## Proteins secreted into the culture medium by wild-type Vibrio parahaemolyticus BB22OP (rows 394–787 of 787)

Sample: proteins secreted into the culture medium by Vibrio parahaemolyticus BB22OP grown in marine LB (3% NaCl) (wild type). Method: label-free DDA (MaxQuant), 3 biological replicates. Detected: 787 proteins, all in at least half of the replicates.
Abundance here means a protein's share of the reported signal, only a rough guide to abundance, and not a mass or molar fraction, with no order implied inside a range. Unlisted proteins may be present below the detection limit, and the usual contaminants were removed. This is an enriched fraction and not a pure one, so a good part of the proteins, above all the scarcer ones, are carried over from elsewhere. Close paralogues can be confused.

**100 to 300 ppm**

| gene or accession | name |
| --- | --- |
| gi|505110426 | hypothetical protein VPBB_2897 |
| gi|658985311 | UDP-N-acetylglucosamine 2-epimerase (non-hydrolyzing) |
| gpt | Xanthine-guanine phosphoribosyltransferase |
| hldD | ADP-L-glycero-D-manno-heptose-6-epimerase |
| luxS | S-ribosylhomocysteine lyase |
| lysA | Diaminopimelate decarboxylase |
| Q87HY6 | Cyclohexadienyl dehydratase |
| Q87ND3 | Ribonucleotide reductase of class Ia (aerobic), beta subunit |
| rpsC | Small ribosomal subunit protein uS3 |
| VP1019 | Putative outer membrane protein |
| VPA0577 | Putative pterin-4-alpha-carbinolamine dehydratase |
| VPA1591 | Oxygen-insensitive NAD(P)H nitroreductase |

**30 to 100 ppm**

| gene or accession | protein name |
| --- | --- |
| aroK | Shikimate kinase |
| aspS | Aspartate--tRNA ligase |
| astE | Succinylglutamate desuccinylase |
| atpG | ATP synthase gamma chain |
| carA | Carbamoyl phosphate synthase small chain |
| carB | Carbamoyl phosphate synthase large chain |
| clpX | ATP-dependent Clp protease ATP-binding subunit ClpX |
| cobB | NAD-dependent protein deacylase |
| cpoB | Cell division coordinator CpoB |
| cysN | Sulfate adenylyltransferase subunit 1 |
| dapB | 4-hydroxy-tetrahydrodipicolinate reductase |
| dapD | 2,3,4,5-tetrahydropyridine-2,6-dicarboxylate N-succinyltransferase |
| def1 | Peptide deformylase 1 |
| deoD1 | Purine nucleoside phosphorylase DeoD-type 1 |
| erpA | Iron-sulfur cluster insertion protein ErpA |
| fabH1 | Beta-ketoacyl-[acyl-carrier-protein] synthase III 1 |
| fabZ | 3-hydroxyacyl-[acyl-carrier-protein] dehydratase FabZ |
| flaE | Polar flagellin E |
| fmt | Methionyl-tRNA formyltransferase |
| folD | Bifunctional protein FolD |
| ftsZ | Cell division protein FtsZ |
| gi|432508179 | Translation initiation factor 3 |
| gi|491601716 | Peptide methionine sulfoxide reductase MsrA |
| gi|505108992 | TonB-dependent receptor |
| gi|505109054 | GDP-L-fucose synthetase |
| gi|505109058 | Mannose-6-phosphate isomerase |
| gi|505109723 | 6-phosphogluconolactonase, eukaryotic type |
| gi|505110254 | hypothetical protein VPBB_2555 |
| gi|505110259 | Phage capsid and scaffold protein |
| gi|505110277 | putative bacteriophage protein |
| gi|505110362 | Outer membrane vitamin B12 receptor BtuB |
| gi|505125785 | PTS system fructose-specific IIA component |
| gi|505126290 | Phenylacetate-coenzyme A ligase |
| gi|505126558 | Glycosidase |
| gi|505126619 | Oligopeptide ABC transporter periplasmic oligopeptide-binding protein OppA |
| gi|646550793 | DUF4433 domain-containing protein |
| glgB | 1,4-alpha-glucan branching enzyme GlgB |
| glmM | Phosphoglucosamine mutase |
| groES1 | Co-chaperonin GroES 1 |
| gshB | Glutathione synthetase |
| hemC | Porphobilinogen deaminase |
| hemE | Uroporphyrinogen decarboxylase |
| hscB | Co-chaperone protein HscB homolog |
| hutH | Histidine ammonia-lyase |
| infA | Translation initiation factor IF-1 |
| iscR | HTH-type transcriptional regulator IscR |
| kdsA | 2-dehydro-3-deoxyphosphooctonate aldolase |
| leuB | 3-isopropylmalate dehydrogenase |
| lptE | LPS-assembly lipoprotein LptE |
| maeA | NAD-dependent malic enzyme |
| metG | Methionine--tRNA ligase |
| mtnN | 5'-methylthioadenosine/S-adenosylhomocysteine nucleosidase |
| murA | UDP-N-acetylglucosamine 1-carboxyvinyltransferase |
| nadE | NH(3)-dependent NAD(+) synthetase |
| napA | Periplasmic nitrate reductase |
| nusG | Transcription termination/antitermination protein NusG |
| pdxJ | Pyridoxine 5'-phosphate synthase |
| pfkA | ATP-dependent 6-phosphofructokinase |
| pheS | Phenylalanine--tRNA ligase alpha subunit |
| ppc | Phosphoenolpyruvate carboxylase |
| prfA | Peptide chain release factor 1 |
| proS | Proline--tRNA ligase |
| prs | Ribose-phosphate pyrophosphokinase |
| purC | Phosphoribosylaminoimidazole-succinocarboxamide synthase |
| purH | Bifunctional purine biosynthesis protein PurH |
| pyrB | Aspartate carbamoyltransferase catalytic subunit |
| pyrC | Dihydroorotase |
| pyrH | Uridylate kinase |
| Q87FM4 | ABC transporter substrate-binding protein |
| Q87FR7 | Acetylornithine deacetylase |
| Q87G51 | TonB-dependent heme receptor HutR |
| Q87H08 | Electron transfer flavoprotein alpha subunit |
| Q87H42 | 3-ketoacyl-CoA thiolase |
| Q87H47 | 3-hydroxyisobutyrate dehydrogenase |
| Q87H54 | L-proline glycine betaine binding ABC transporter protein ProX |
| Q87HJ4 | DUF1800 domain-containing protein |
| Q87HM7 | Aspartate aminotransferase |
| Q87IN0 | Phenylalanine-4-hydroxylase |
| Q87J30 | Periplasmic hemin-binding protein |
| Q87J51 | DUF465 domain-containing protein |
| Q87JG9 | Phage shock protein E |
| Q87JK3 | Peptidase M14 domain-containing protein |
| Q87JY7 | Protein of unknown function DUF924 |
| Q87LS3 | Transglycosylase SLT domain-containing protein |
| Q87MR4 | ABM domain-containing protein |
| Q87NC7 | putative carboxynorspermidine dehydrogenase |
| Q87PG7 | Universal stress protein E |
| Q87PI1 | Immunity 49 family protein |
| Q87Q25 | Uncharacterized protein |
| Q87R67 | Naphthoate synthase |
| Q87S38 | Secreted trypsin-like serine protease |
| Q87S41 | Malate synthase |
| Q87SB4 | Thiol:disulfide interchange protein DsbC |
| Q87SJ0 | Outer membrane stress sensor protease DegQ, serine protease |
| Q87TG2 | DNA polymerase I |
| rho | Transcription termination factor Rho |
| rluD | Ribosomal large subunit pseudouridine synthase D |
| rplJ | Large ribosomal subunit protein uL10 |
| rplM | Large ribosomal subunit protein uL13 |
| rplO | Large ribosomal subunit protein uL15 |
| rplQ | Large ribosomal subunit protein bL17 |
| rplU | Large ribosomal subunit protein bL21 |
| rplV | Large ribosomal subunit protein uL22 |
| rpmE | Large ribosomal subunit protein bL31 |
| rpoD | RNA polymerase sigma factor RpoD |
| rpsB | Small ribosomal subunit protein uS2 |
| rpsD | Small ribosomal subunit protein uS4 |
| rpsQ | Small ribosomal subunit protein uS17 |
| rraA | Regulator of ribonuclease activity A |
| serC | Phosphoserine aminotransferase |
| tgt | Queuine tRNA-ribosyltransferase |
| thrS | Threonine--tRNA ligase |
| torA | Trimethylamine-N-oxide reductase |
| trpS | Tryptophan--tRNA ligase |
| tyrS1 | Tyrosine--tRNA ligase 1 |
| upp | Uracil phosphoribosyltransferase |
| VP0008 | Amino acid ABC transporter, periplasmic amino acid-binding portion |
| VP0018 | 16 kDa heat shock protein A |
| VP0042 | Cytochrome c5 |
| VP0076 | Universal stress protein |
| VP0087 | DUF2383 domain-containing protein |
| VP0131 | Heat shock protein 15 |
| VP0151 | Retropepsin-like aspartic endopeptidase domain-containing protein |
| VP0237 | UTP--glucose-1-phosphate uridylyltransferase |
| VP0251 | Cell division protein FtsN |
| VP0365 | Putative dihydroxyacetone kinase |
| VP0375 | Putative lipoprotein |
| VP0406 | GatB/YqeY domain-containing protein |
| VP0425 | Outer membrane protein TolC |
| VP0444 | Stringent starvation protein A |
| VP0504 | UPF0246 protein VP0504 |
| VP0551 | ABC transporter, ATP-binding protein |
| VP0567 | Putative protease |
| VP0585 | Putative acetoin utilization protein AcuB |
| VP0593 | Inositol-1-monophosphatase |
| VP0602 | Fe-S assembly protein IscX |
| VP0757 | Copper amine oxidase |
| VP0776 | Flagellar basal-body rod protein FlgC |
| VP0802 | Putative exported protein |
| VP0845 | Succinate dehydrogenase flavoprotein subunit |
| VP0847 | 2-oxoglutarate dehydrogenase, E1 component |
| VP0876 | Putative lytic murein transglycosylase |
| VP0964 | Hit family protein |
| VP0966 | YcfL protein: an outer membrane lipoprotein that is part of a salvage cluster |
| VP0969 | UPF0227 protein VP0969 |
| VP0990 | UPF0304 protein VP0990 |
| VP1267 | Putative lipoprotein |
| VP1287 | Hyopothetical protein |
| VP1513 | Putative formate dehydrogenase large subunit |
| VP1635 | Putative outer membrane protein |
| VP1647 | Citrate synthase |
| VP1767 | BIG2 domain-containing protein |
| VP1898 | Uncharacterized protein |
| VP1920 | Iron-regulated protein A precursor |
| VP1939 | Glycine cleavage system transcriptional repressor |
| VP1948 | Elongation factor P-like protein |
| VP2052 | 3-oxoacyl-[acyl-carrier-protein] synthase 2 |
| VP2091 | Oligopeptide ABC transporter, periplasmic oligopeptide-binding protein |
| VP2095 | Molybdenum cofactor biosynthesis protein B |
| VP2262 | TyrA protein |
| VP2300 | Cytochrome c554 |
| VP2339 | Chemotaxis protein |
| VP2388 | Aerobic glycerol-3-phosphate dehydrogenase |
| VP2514 | Carbonic anhydrase |
| VP2583 | tRNA-modifying protein YgfZ |
| VP2594 | Oxidative stress defense protein |
| VP2627 | Probable Fe(2+)-trafficking protein |
| VP2659 | BolA/YrbA family protein |
| VP2714 | Aminotransferase, class V |
| VP2724 | Uncharacterized protein |
| VP2741 | Ribulose-phosphate 3-epimerase |
| VP2820 | N-acetylmuramoyl-L-alanine amidase |
| VP2840 | Fumarate reductase flavoprotein subunit |
| VP2881 | Biotin carboxylase |
| VP2890 | Lysine decarboxylase |
| VP2917 | Uncharacterized protein |
| VP2920 | Regulator of sigma D |
| VP2975 | Hydrolase |
| VP2995 | NAD(P)H-flavin reductase |
| VPA0139 | Putative PmbA-related protein |
| VPA0212 | EcxA zinc-binding domain-containing protein |
| VPA0432 | peptidyl-prolyl cis-trans isomerase |
| VPA0574 | Putative methyltransferase |
| VPA0575 | Acetyl-CoA synthase |
| VPA0872 | Arylesterase |
| VPA0919 | Transcriptional regulator |
| VPA0949 | Putative NADH oxidase |
| VPA1035 | Type VI secretion system contractile sheath small subunit |
| VPA1070 | Lipoprotein |
| VPA1271 | Thiol:disulfide interchange protein |
| VPA1419 | Putative 3-hydroxyisobutyrate dehydrogenase |
| VPA1526 | Cytochrome b562 family protein |
| VPA1572 | Prophage Lp2 protein 6 |
| VPA1619 | 4-alpha-glucanotransferase |

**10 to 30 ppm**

| gene or accession | protein |
| --- | --- |
| alaS | Alanine--tRNA ligase |
| argC | N-acetyl-gamma-glutamyl-phosphate reductase |
| asd | Aspartate-semialdehyde dehydrogenase |
| bamB | Outer membrane protein assembly factor BamB |
| clpB | Chaperone protein ClpB |
| cysD | Sulfate adenylyltransferase subunit 2 |
| FtsH | Cell division protein FtsH |
| gi|432509524 | hypothetical protein VPBB_2586 |
| gi|505109039 | YjbG polysaccharide synthesis-related protein |
| gi|505109056 | Mannose-1-phosphate guanylyltransferase (GDP) |
| gi|505110256 | hypothetical protein VPBB_2557 |
| gi|505110265 | putative head completion stabilization protein |
| gi|658986778 | molecular chaperone DnaK |
| glmU | Bifunctional protein GlmU |
| gloA | Probable lactoylglutathione lyase |
| glyQ | Glycine--tRNA ligase alpha subunit |
| gph | Phosphoglycolate phosphatase |
| gshA | Glutamate--cysteine ligase |
| gyrB | DNA gyrase subunit B |
| hemL | Glutamate-1-semialdehyde 2,1-aminomutase |
| hslO | 33 kDa chaperonin |
| htpG | Chaperone protein HtpG |
| ilvD | Dihydroxy-acid dehydratase |
| ilvE | Branched-chain-amino-acid aminotransferase |
| infB | Translation initiation factor IF-2 |
| ispG | 4-hydroxy-3-methylbut-2-en-1-yl diphosphate synthase (flavodoxin) |
| katG2 | Catalase-peroxidase 2 |
| lipA | Lipoyl synthase |
| lpoA | LppC putative lipoprotein |
| lptA | Lipopolysaccharide export system protein LptA |
| lpxA | Acyl-[acyl-carrier-protein]--UDP-N-acetylglucosamine O-acyltransferase |
| luxP | Autoinducer 2-binding periplasmic protein LuxP |
| mnmG | tRNA uridine 5-carboxymethylaminomethyl modification enzyme MnmG |
| nusB | Transcription antitermination protein NusB |
| panC | Pantothenate synthetase |
| proA | Gamma-glutamyl phosphate reductase |
| purE | N5-carboxyaminoimidazole ribonucleotide mutase |
| purM | Phosphoribosylformylglycinamidine cyclo-ligase |
| PvsE | Vibrioferrin decarboxylase protein PvsE |
| pyrF | Orotidine 5'-phosphate decarboxylase |
| pyrG | CTP synthase |
| pyrI | Aspartate carbamoyltransferase regulatory chain |
| Q87FJ4 | Glyoxalase family protein |
| Q87FS7 | NADPH-flavin oxidoreductase |
| Q87G21 | Prolyl endopeptidase |
| Q87H09 | Electron transfer flavoprotein beta subunit |
| Q87J52 | DUF4382 domain-containing protein |
| Q87JM7 | Carbonic anhydrase |
| Q87M27 | Phosphoserine phosphatase |
| Q87MI3 | Outer membrane protein NlpB, lipoprotein component of the protein assembly complex (forms a complex with YaeT, YfiO, and YfgL) |
| Q87N50 | Oligopeptide ABC transporter, periplasmic oligopeptide-binding protein OppA |
| Q87PW3 | Uncharacterized protein |
| Q87Q03 | Oligopeptide ABC transporter, periplasmic oligopeptide-binding protein OppA |
| Q87Q55 | Phosphoribosylglycinamide formyltransferase |
| Q87RL8 | membrane protein |
| Q87RP0 | GTP-binding and nucleic acid-binding protein YchF |
| Q87RS9 | Decarboxylase family protein |
| Q87SA8 | Oxidoreductase tas |
| Q87SK3 | Adenylate cyclase |
| Q87T51 | Outer membrane protein beta-barrel domain-containing protein |
| Q87T55 | Putative outer membrane lipoprotein YmcA |
| Q87TG7 | Putative deoxyribonuclease similar to YcfH, type 2 |
| rph | Ribonuclease PH |
| rpoZ | DNA-directed RNA polymerase subunit omega |
| rpsH | Small ribosomal subunit protein uS8 |
| rpsU | Small ribosomal subunit protein bS21 |
| sthA | Soluble pyridine nucleotide transhydrogenase |
| TldD | TldD protein part of proposed proteolytic complex |
| trpA | Tryptophan synthase alpha chain |
| tyrS2 | Tyrosine--tRNA ligase 2 |
| udk | Uridine kinase |
| uvrA | UvrABC system protein A |
| VP0028 | Zinc-binding alcohol dehydrogenase |
| VP0110 | Cytochrome c4 |
| VP0489 | Aerobic respiration control protein FexA |
| VP0492 | Putative 4-hydroxy-4-methyl-2-oxoglutarate aldolase |
| VP0512 | Peptide chain release factor 2 |
| VP0541 | Lipoprotein |
| VP0621 | Putative nonspecific acid phosphatase |
| VP0629 | Homocysteine synthase |
| VP0649 | DUF3103 domain-containing protein |
| VP0756 | Porin |
| VP0846 | Succinate dehydrogenase iron-sulfur subunit |
| VP0944 | Putative outer membrane protein |
| VP0962 | Card1 endonuclease domain-containing protein |
| VP0993 | Exonuclease |
| VP1003 | Exodeoxyribonuclease III |
| VP1104 | Leucine-responsive regulatory protein |
| VP1340 | Collagenase |
| VP1526 | Putrescine-binding periplasmic protein |
| VP1646 | Aconitate hydratase |
| VP1915 | exported protein |
| VP1945 | Transcriptional regulator, LuxR family |
| VP1987 | Isochorismatase |
| VP2033 | Oxidoreductase, short-chain dehydrogenase/reductase family |
| VP2059 | Large ribosomal RNA subunit accumulation protein YceD |
| VP2197 | NADPH-dependent FMN reductase-like domain-containing protein |
| VP2207 | Putative CG2 omega domain |
| VP2225 | Chemotaxis protein CheW |
| VP2334 | Inner membrane protein |
| VP2443 | DUF2541 domain-containing protein |
| VP2468 | D-alanyl-D-alanine carboxypeptidase/D-alanyl-D-alanine-endopeptidase |
| VP2515 | Hypoxanthine-guanine phosphoribosyltransferase |
| VP2522 | Nicotinate-nucleotide pyrophosphorylase [carboxylating] |
| VP2540 | Protease, insulinase family |
| VP2576 | Sigma-E factor regulatory protein RseB |
| VP2593 | D-3-phosphoglycerate dehydrogenase |
| VP2616 | Pyridoxal phosphate homeostasis protein |
| VP2620 | DUF4426 domain-containing protein |
| VP3047 | Uncharacterized protein |
| VPA0167 | Putative protease |
| VPA0257 | Hemolysin |
| VPA0304 | VOC domain-containing protein |
| VPA0405 | Peptidase M14 domain-containing protein |
| VPA0420 | LuxT |
| VPA0699 | Uncharacterized protein |
| VPA0832 | Chitodextrinase |
| VPA0858 | PhnA protein |
| VPA0866 | Putative oxidoreductase iron/ascorbate family |
| VPA0879 | UDP-glucose 4-epimerase |
| VPA0988 | Regulator of nucleoside diphosphate kinase |
| VPA1096 | DUF4136 domain-containing protein |
| VPA1117 | Putative short-chain dehydrogenase |
| VPA1121 | Butyryl-CoA dehydrogenase |
| VPA1163 | Oxidoreductase, aldo/keto reductase 2 family |
| VPA1177 | Putative chitinase A |
| VPA1397 | Acyl-CoA thioester hydrolase-related protein |
| VPA1679 | Glutathione peroxidase |
| VPA1683 | Alkyl hydroperoxide reductase C |
| VPA1752 | ParA family protein |

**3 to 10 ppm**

| id | protein |
| --- | --- |
| aroC | Chorismate synthase |
| betB | Betaine aldehyde dehydrogenase |
| btuF | Vitamin B12-binding protein |
| cmk | Cytidylate kinase |
| gi|505109010 | hypothetical protein VPBB_0182 |
| gi|505110249 | hypothetical protein VPBB_2550 |
| gloB | Hydroxyacylglutathione hydrolase |
| leuD | 3-isopropylmalate dehydratase small subunit |
| minC | Probable septum site-determining protein MinC |
| mnmA | tRNA-specific 2-thiouridylase MnmA |
| nagB | Glucosamine-6-phosphate deaminase |
| nagK | N-acetyl-D-glucosamine kinase |
| proQ | RNA chaperone ProQ |
| purL | Phosphoribosylformylglycinamidine synthase |
| purR | HTH-type transcriptional repressor PurR |
| purT | Formate-dependent phosphoribosylglycinamide formyltransferase |
| Q87J78 | Adenylosuccinate synthetase |
| Q87JL9 | Putative sugar phosphotransferase component II B |
| Q87PJ1 | Putative formate dehydrogenase-specific chaperone |
| Q87RD7 | Diadenosine tetraphosphate (Ap4A) hydrolase-like HIT family hydrolase |
| Q87RM5 | GumN protein |
| queF | NADPH-dependent 7-cyano-7-deazaguanine reductase |
| rne | Ribonuclease E |
| seqA | Negative modulator of initiation of replication |
| VP0077 | Ferritin |
| VP0154 | Transcriptional regulator OmpR |
| VP0176 | Putative alpha helix protein |
| VP0767 | Flagellar protein FlgT |
| VP1014 | ATP-dependent Clp protease, ATP-binding subunit ClpA |
| VP1101 | Cys regulon transcriptional activator |
| VP1213 | PepSY domain-containing protein |
| VP1532 | DUF2987 domain-containing protein |
| VP1703 | Aldehyde dehydrogenase |
| VP1883 | Queuosine biosynthesis QueD, PTPS-I |
| VP1934 | Ribonucleoside-diphosphate reductase |
| VP2516 | OpaR |
| VP2621 | dITP/XTP pyrophosphatase |
| VP2676 | PmbA protein |
| VP2835 | Acetyltransferase |
| VP2841 | Succinate dehydrogenase iron-sulfur subunit |
| VPA0089 | Putative siderophore utilization protein |
| VPA0180 | Phospho-beta-glucosidase B |
| VPA0196 | DUF3541 domain-containing protein |
| VPA0813 | PTS system, fructose-specific IIA/FPR component |
| VPA0935 | Retropepsin-like aspartic endopeptidase domain-containing protein |
| VPA0972 | Thioredoxin 2 |
| VPA1119 | Putative enoyl-CoA hydratase/isomerase |
| VPA1350 | Uncharacterized protein |
| VPA1435 | Putative iron(III) compound receptor |
| VPA1470 | Uncharacterized protein |
| VPA1639 | Putative secreted ribonuclease |
| VPA1680 | Putative exported protein |

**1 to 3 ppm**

| gene or accession | protein name |
| --- | --- |
| leuA | 2-isopropylmalate synthase |
| pdxH | Pyridoxine/pyridoxamine 5'-phosphate oxidase |
| Q87TL5 | Uncharacterized protein |
| VP1332 | Probable binding protein component of ABC transporter |
| VPA1043 | FHA domain-containing protein |
| VPA1512 | Extracellular solute binding protein ScrB |